Title: UPF0699 transmembrane protein YdbS (ydbS) in Bacillus subtilis

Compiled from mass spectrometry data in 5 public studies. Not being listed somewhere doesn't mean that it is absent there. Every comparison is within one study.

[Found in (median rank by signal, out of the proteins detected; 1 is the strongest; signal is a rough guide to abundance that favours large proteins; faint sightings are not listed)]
  cultured cells — rank 1100 of 1800 (3 studies, 950 to 1100)
  pellicle biofilm — rank 1600 of 2500 (1 study)

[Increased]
  75 g/L surfactin (10 min) vs untreated [Bacillus subtilis strain 168 (KM0) cells grown in mineral salt medium]: 2.5x (n=3)
  3% ethanol (60 min) vs untreated [Bacillus subtilis PY79 wild-type cells]: 7.3x (n=3)
  3% ethanol (60 min) vs untreated, in stressosome deletion strain [Bacillus subtilis PY79 cells with clean deletion of rsbRA-rsbS and all other stressosome components]: 5.4x (n=3)
  3% ethanol (60 min) vs untreated, in rsbRA/rsbS stop-codon strain [Bacillus subtilis PY79 cells with stop codons in rsbRA and rsbS and deletion of other stressosome components]: 3x (n=3)
  32 h vs 8 h of biofilm growth [pellicle biofilm of Bacillus subtilis NCIB 3610]: 1.8x (n=3)